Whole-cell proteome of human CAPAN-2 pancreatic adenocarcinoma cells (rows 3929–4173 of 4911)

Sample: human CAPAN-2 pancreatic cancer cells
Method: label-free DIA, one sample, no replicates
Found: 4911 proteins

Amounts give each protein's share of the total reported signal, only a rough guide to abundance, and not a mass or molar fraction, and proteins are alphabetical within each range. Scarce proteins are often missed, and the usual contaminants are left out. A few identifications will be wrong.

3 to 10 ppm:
Alpha-aminoadipic semialdehyde synthase, mitochondrial (AASS) [Q9UDR5]; Phosphatidylserine lipase ABHD16A (ABHD16A) [O95870]; Lysophosphatidic acid phosphatase type 6 (ACP6) [Q9NPH0]; 1-acyl-sn-glycerol-3-phosphate acyltransferase alpha (AGPAT1) [Q99943]; Adenylate kinase isoenzyme 6 (AK6) [Q9Y3D8]; Aldo-keto reductase family 1 member B10 (AKR1B10) [O60218]; Proline-rich AKT1 substrate 1 (AKT1S1) [Q96B36]; Delta-aminolevulinic acid dehydratase (ALAD) [P13716]; Dolichyl pyrophosphate Man9GlcNAc2 alpha-1,3-glucosyltransferase (ALG6) [Q9Y672]; Alkaline phosphatase, germ cell type (ALPG) [P10696]; Arfaptin-2 (ARFIP2) [P53365]; Rho guanine nucleotide exchange factor 10-like protein (ARHGEF10L) [Q9HCE6]; ADP-ribosylation factor-like protein 6-interacting protein 4 (ARL6IP4) [Q66PJ3].
Armadillo repeat-containing protein 8 (ARMC8) [Q8IUR7]; Armadillo-like helical domain-containing protein 3 (ARMH3) [Q5T2E6]; Damage-control phosphatase ARMT1 (ARMT1) [Q9H993]; ASNSD1 upstream open reading frame protein (ASDURF) [L0R819]; ATP synthase mitochondrial F1 complex assembly factor 2 (ATPAF2) [Q8N5M1]; Beta-1,3-glucosyltransferase (B3GLCT) [Q6Y288]; BRISC and BRCA1-A complex member 2 (BABAM2) [Q9NXR7]; Bromodomain adjacent to zinc finger domain protein 2A (BAZ2A) [Q9UIF9]; Bridging integrator 3 (BIN3) [Q9NQY0]; Biogenesis of lysosome-related organelles complex 1 subunit 2 (BLOC1S2) [Q6QNY1]; Polycomb complex protein BMI-1 (BMI1) [P35226]; Complement C4-A (C4A) [P0C0L4]; Carbonic anhydrase 13 (CA13) [Q8N1Q1].
Carbonic anhydrase 2 (CA2) [P00918]; E3 ubiquitin-protein ligase Hakai (CBLL1) [Q75N03]; Coiled-coil domain-containing protein 50 (CCDC50) [Q8IVM0]; Girdin (CCDC88A) [Q3V6T2]; Coiled-coil domain-containing protein 91 (CCDC91) [Q7Z6B0]; Coiled-coil domain-containing protein 93 (CCDC93) [Q567U6]; Coiled-coil domain-containing protein 9B (CCDC9B) [Q6ZUT6]; Cyclin-T1 (CCNT1) [O60563]; Cyclin-dependent kinase 7 (CDK7) [P50613]; Chromatin assembly factor 1 subunit B (CHAF1B) [Q13112]; Cytoskeleton-associated protein 2 (CKAP2) [Q8WWK9]; CLIP-associating protein 2 (CLASP2) [O75122]; COX assembly mitochondrial protein homolog (CMC1) [Q7Z7K0].
Protein CMSS1 (CMSS1) [Q9BQ75]; Metal transporter CNNM3 (CNNM3) [Q8NE01]; CCR4-NOT transcription complex subunit 11 (CNOT11) [Q9UKZ1]; CCR4-NOT transcription complex subunit 2 (CNOT2) [Q9NZN8]; CB1 cannabinoid receptor-interacting protein 1 (CNRIP1) [Q96F85]; COMM domain-containing protein 2 (COMMD2) [Q86X83]; COMM domain-containing protein 7 (COMMD7) [Q86VX2]; COP9 signalosome complex subunit 8 (COPS8) [Q99627]; Cleavage and polyadenylation specificity factor subunit 4 (CPSF4) [O95639]; Protein disulfide isomerase CRELD1 (CRELD1) [Q96HD1]; Beta/gamma crystallin domain-containing protein 2 (CRYBG2) [Q8N1P7]; Chondroitin sulfate proteoglycan 4 (CSPG4) [Q6UVK1]; CTTNBP2 N-terminal-like protein (CTTNBP2NL) [Q9P2B4].
Triacylglycerol hydrolase DDHD2 (DDHD2) [O94830]; Dihydroorotate dehydrogenase (quinone), mitochondrial (DHODH) [Q02127]; Putative pre-mRNA-splicing factor ATP-dependent RNA helicase DHX32 (DHX32) [Q7L7V1]; ATP-dependent RNA helicase DHX8 (DHX8) [Q14562]; Dynamin-1 (DNM1) [Q05193]; Dedicator of cytokinesis protein 11 (DOCK11) [Q5JSL3]; Deoxyhypusine hydroxylase (DOHH) [Q9BU89]; Protein DPCD (DPCD) [Q9BVM2]; Enoyl-CoA delta isomerase 2 (ECI2) [O75521]; EH domain-binding protein 1 (EHBP1) [Q8NDI1]; Eukaryotic translation initiation factor 4E type 2 (EIF4E2) [O60573]; Eukaryotic translation initiation factor 5A-2 (EIF5A2) [Q9GZV4]; ETS-related transcription factor Elf-1 (ELF1) [P32519].
Very long chain fatty acid elongase 1 (ELOVL1) [Q9BW60]; Echinoderm microtubule-associated protein-like 1 (EML1) [O00423]; Endonuclease G, mitochondrial (ENDOG) [Q14249]; Ephrin type-B receptor 2 (EPHB2) [P29323]; Epoxide hydrolase 4 (EPHX4) [Q8IUS5]; Epsin-1 (EPN1) [Q9Y6I3]; GTPase Era, mitochondrial (ERAL1) [O75616]; DNA excision repair protein ERCC-6-like (ERCC6L) [Q2NKX8]; Exonuclease 3'-5' domain-containing protein 2 (EXD2) [Q9NVH0]; Gastrotropin (FABP6) [P51161]; Protein FAM177A1 (FAM177A1) [Q8N128]; Protein FAM98B (FAM98B) [Q52LJ0]; Fanconi anemia group D2 protein (FANCD2) [Q9BXW9].
Four and a half LIM domains protein 3 (FHL3) [Q13643]; Formin-binding protein 4 (FNBP4) [Q8N3X1]; FERM and PDZ domain-containing protein 3 (FRMPD3) [Q5JV73]; Alpha-(1,6)-fucosyltransferase (FUT8) [Q9BYC5]; Frataxin, mitochondrial (FXN) [Q16595]; N-acetylgalactosamine kinase (GALK2) [Q01415]; Transcriptional repressor p66-beta (GATAD2B) [Q8WXI9]; GRIP and coiled-coil domain-containing protein 1 (GCC1) [Q96CN9]; Ribosome-releasing factor 2, mitochondrial (GFM2) [Q969S9]; mRNA export factor GLE1 (GLE1) [Q53GS7]; GPALPP motifs-containing protein 1 (GPALPP1) [Q8IXQ4]; G patch domain-containing protein 4 (GPATCH4) [Q5T3I0]; Alanine aminotransferase 2 (GPT2) [Q8TD30].
Grainyhead-like protein 2 homolog (GRHL2) [Q6ISB3]; General transcription factor IIE subunit 1 (GTF2E1) [P29083]; Lymphoid-specific helicase (HELLS) [Q9NRZ9]; HIRA-interacting protein 3 (HIRIP3) [Q9BW71]; High mobility group protein 20A (HMG20A) [Q9NP66]; BLOC-2 complex member HPS3 (HPS3) [Q969F9]; Putative heat shock protein HSP 90-alpha A4 (HSP90AA4P) [Q58FG1]; Interferon-induced protein with tetratricopeptide repeats 2 (IFIT2) [P09913]; Pre-mRNA-splicing factor ISY1 homolog (ISY1) [Q9ULR0]; Keratinocyte-associated transmembrane protein 2 (KCT2) [Q8NC54]; Kinesin-like protein KIFC1 (KIFC1) [Q9BW19]; Kinesin light chain 3 (KLC3) [Q6P597]; Kinesin light chain 4 (KLC4) [Q9NSK0].
Kelch domain-containing protein 4 (KLHDC4) [Q8TBB5]; Lysine-rich nucleolar protein 1 (KNOP1) [Q1ED39]; Lysyl oxidase homolog 4 (LOXL4) [Q96JB6]; E3 ubiquitin-protein ligase LRSAM1 (LRSAM1) [Q6UWE0]; U6 snRNA-associated Sm-like protein LSm1 (LSM1) [O15116]; Protein max (MAX) [P61244]; Methyl-CpG-binding domain protein 3 (MBD3) [O95983]; Membrane-bound glycerophospholipid O-acyltransferase 1 (MBOAT1) [Q6ZNC8]; Myelin basic protein (MBP) [P02686]; Mediator of RNA polymerase II transcription subunit 17 (MED17) [Q9NVC6]; tRNA (guanine-N(7)-)-methyltransferase (METTL1) [Q9UBP6]; 12S rRNA N(4)-cytidine methyltransferase METTL15 (METTL15) [A6NJ78]; RNA N(6)-adenosine-methyltransferase METTL16 (METTL16) [Q86W50].
Methyltransferase-like 26 (METTL26) [Q96S19]; E3 ubiquitin-protein ligase makorin-2 (MKRN2) [Q9H000]; Multiple myeloma tumor-associated protein 2 (MMTAG2) [Q9BU76]; rRNA methyltransferase 3, mitochondrial (MRM3) [Q9HC36]; Large ribosomal subunit protein bL33m (MRPL33) [O75394]; Large ribosomal subunit protein bL35m (MRPL35) [Q9NZE8]; Small ribosomal subunit protein uS11m (MRPS11) [P82912]; Macrophage-stimulating protein receptor (MST1R) [Q04912]; Metastasis-associated protein MTA3 (MTA3) [Q9BTC8]; Phosphatidylinositol-3-phosphate phosphatase MTMR1 (MTMR1) [Q13613]; Phosphatidylinositol-3,5-bisphosphate 3-phosphatase MTMR6 (MTMR6) [Q9Y217]; N-alpha-acetyltransferase 20 (NAA20) [P61599]; Glutamine-dependent NAD(+) synthetase (NADSYN1) [Q6IA69].
Nuclear cap-binding protein subunit 3 (NCBP3) [Q53F19]; Nucleoporin NDC1 (NDC1) [Q9BTX1]; Protein NDRG2 (NDRG2) [Q9UN36]; Nuclear envelope integral membrane protein 1 (NEMP1) [O14524]; NF-kappa-B inhibitor beta (NFKBIB) [Q15653]; Nucleoside diphosphate kinase, mitochondrial (NME4) [O00746]; Polynucleotide 5'-hydroxyl-kinase NOL9 (NOL9) [Q5SY16]; Glucocorticoid receptor (NR3C1) [P04150]; Iron-sulfur cluster transfer protein NUBPL (NUBPL) [Q8TB37]; Origin recognition complex subunit 4 (ORC4) [O43929]; Oxidation resistance protein 1 (OXR1) [Q8N573]; Endoplasmic reticulum protein SC65 (P3H4) [Q92791]; Prolyl 4-hydroxylase subunit alpha-2 (P4HA2) [O15460].
Protein kinase C and casein kinase substrate in neurons protein 3 (PACSIN3) [Q9UKS6]; Protein polybromo-1 (PBRM1) [Q86U86]; Polycomb group RING finger protein 2 (PCGF2) [P35227]; Pleckstrin homology-like domain family A member 2 (PHLDA2) [Q53GA4]; GPI-anchor transamidase component PIGU (PIGU) [Q9H490]; PIH1 domain-containing protein 1 (PIH1D1) [Q9NWS0]; Peptidyl-prolyl cis-trans isomerase NIMA-interacting 1 (PIN1) [Q13526]; Perilipin-2 (PLIN2) [Q99541]; Arginine/serine-rich protein PNISR (PNISR) [Q8TF01]; DNA polymerase epsilon catalytic subunit A (POLE) [Q07864]; DNA polymerase epsilon subunit 3 (POLE3) [Q9NRF9]; Nuclear envelope pore membrane protein POM 121 (POM121) [Q96HA1]; Proteasome maturation protein (POMP) [Q9Y244].
Suppressor of SWI4 1 homolog (PPAN) [Q9NQ55]; Peptidyl-prolyl cis-trans isomerase G (PPIG) [Q13427]; Endothelial protein C receptor (PROCR) [Q9UNN8]; Prostasin (PRSS8) [Q16651]; Proteasome assembly chaperone 2 (PSMG2) [Q969U7]; Tyrosine-protein phosphatase non-receptor type 3 (PTPN3) [P26045]; Tyrosine-protein phosphatase non-receptor type 9 (PTPN9) [P43378]; Periodic tryptophan protein 1 homolog (PWP1) [Q13610]; Uncharacterized protein FLJ45252 (Q6ZSR9); KH domain-containing RNA-binding protein QKI (QKI) [Q96PU8]; Ras-related protein Rab-24 (RAB24) [Q969Q5]; Cell cycle checkpoint protein RAD1 (RAD1) [O60671]; Probable arginine--tRNA ligase, mitochondrial (RARS2) [Q5T160].
Ras GTPase-activating protein nGAP (RASAL2) [Q9UJF2]; RNA exonuclease 4 (REXO4) [Q9GZR2]; MHC class II regulatory factor RFX1 (RFX1) [P22670]; Mitochondrial Rho GTPase 1 (RHOT1) [Q8IXI2]; RAD50-interacting protein 1 (RINT1) [Q6NUQ1]; Rho family-interacting cell polarization regulator 1 (RIPOR1) [Q6ZS17]; E3 ubiquitin-protein ligase RNF114 (RNF114) [Q9Y508]; RING finger protein 141 (RNF141) [Q8WVD5]; E3 ubiquitin-protein ligase RNF181 (RNF181) [Q9P0P0]; Rho-associated protein kinase 1 (ROCK1) [Q13464]; Regulation of nuclear pre-mRNA domain-containing protein 2 (RPRD2) [Q5VT52]; Regulatory-associated protein of mTOR (RPTOR) [Q8N122]; Ribosomal RNA-processing protein 7 homolog A (RRP7A) [Q9Y3A4].
Protein SAAL1 (SAAL1) [Q96ER3]; Myotubularin-related protein 5 (SBF1) [O95248]; Protein strawberry notch homolog 1 (SBNO1) [A3KN83]; SR-related and CTD-associated factor 8 (SCAF8) [Q9UPN6]; Splicing regulator SDE2 (SDE2) [Q6IQ49]; Sentrin-specific protease 3 (SENP3) [Q9H4L4]; Serine incorporator 5 (SERINC5) [Q86VE9]; Pigment epithelium-derived factor (SERPINF1) [P36955]; Probable helicase senataxin (SETX) [Q7Z333]; Splicing factor, suppressor of white-apricot homolog (SFSWAP) [Q12872]; Equilibrative nucleoside transporter 1 (SLC29A1) [Q99808]; Structural maintenance of chromosomes protein 6 (SMC6) [Q96SB8]; Vacuolar-sorting protein SNF8 (SNF8) [Q96H20].
Beta-2-syntrophin (SNTB2) [Q13425]; Sorting nexin-15 (SNX15) [Q9NRS6]; Sorting nexin-18 (SNX18) [Q96RF0]; Mitochondrial inner membrane m-AAA protease component paraplegin (SPG7) [Q9UQ90]; SLIT-ROBO Rho GTPase-activating protein 1 (SRGAP1) [Q7Z6B7]; SRSF protein kinase 2 (SRPK2) [P78362]; Starch-binding domain-containing protein 1 (STBD1) [O95210]; Syntaxin-10 (STX10) [O60499]; Syntaxin-17 (STX17) [P56962]; Syntaxin-3 (STX3) [Q13277]; Transcription initiation factor TFIID subunit 10 (TAF10) [Q12962]; Protein TASOR (TASOR) [Q9UK61]; Tubulin-specific chaperone C (TBCC) [Q15814].
Transcription elongation factor A protein-like 3 (TCEAL3) [Q969E4]; T-complex protein 11-like protein 2 (TCP11L2) [Q8N4U5]; Tudor and KH domain-containing protein (TDRKH) [Q9Y2W6]; Complex I assembly factor TIMMDC1, mitochondrial (TIMMDC1) [Q9NPL8]; Transducin-like enhancer protein 1 (TLE1) [Q04724]; Transmembrane protein 164 (TMEM164) [Q5U3C3]; TATA element modulatory factor (TMF1) [P82094]; Transmembrane protein with metallophosphoesterase domain (TMPPE) [Q6ZT21]; TNFAIP3-interacting protein 1 (TNIP1) [Q15025]; Transportin-2 (TNPO2) [O14787]; Target of EGR1 protein 1 (TOE1) [Q96GM8]; Cellular tumor antigen p53 (TP53) [P04637]; Trophoblast glycoprotein (TPBG) [Q13641].
Thiopurine S-methyltransferase (TPMT) [P51580]; Trafficking protein particle complex subunit 2-like protein (TRAPPC2L) [Q9UL33]; Activating signal cointegrator 1 (TRIP4) [Q15650]; Pseudouridylate synthase TRUB2, mitochondrial (TRUB2) [O95900]; tRNA-splicing endonuclease subunit Sen15 (TSEN15) [Q8WW01]; Tetratricopeptide repeat protein 38 (TTC38) [Q5R3I4]; Gamma-tubulin complex component 3 (TUBGCP3) [Q96CW5]; Golgi apparatus membrane protein TVP23 homolog B (TVP23B) [Q9NYZ1]; E3 ubiquitin-protein ligase UBR2 (UBR2) [Q8IWV8]; 2-hydroxyacylsphingosine 1-beta-galactosyltransferase (UGT8) [Q16880]; Unhealthy ribosome biogenesis protein 2 homolog (URB2) [Q14146]; Vesicle transport protein USE1 (USE1) [Q9NZ43]; Ubiquitin carboxyl-terminal hydrolase 4 (USP4) [Q13107].
U3 small nucleolar RNA-associated protein 25 homolog (UTP25) [Q68CQ4]; Vascular endothelial zinc finger 1 (VEZF1) [Q14119]; Protein virilizer homolog (VIRMA) [Q69YN4]; Vacuolar protein sorting-associated protein 37B (VPS37B) [Q9H9H4]; WAS protein family homolog 2 (WASH2P) [Q6VEQ5]; WASH complex subunit 3 (WASHC3) [Q9Y3C0]; Exportin-4 (XPO4) [Q9C0E2]; DNA repair protein XRCC4 (XRCC4) [Q13426]; Zinc finger CCCH domain-containing protein 13 (ZC3H13) [Q5T200]; Zinc finger CCHC domain-containing protein 3 (ZCCHC3) [Q9NUD5]; Zinc finger MYND domain-containing protein 11 (ZMYND11) [Q15326].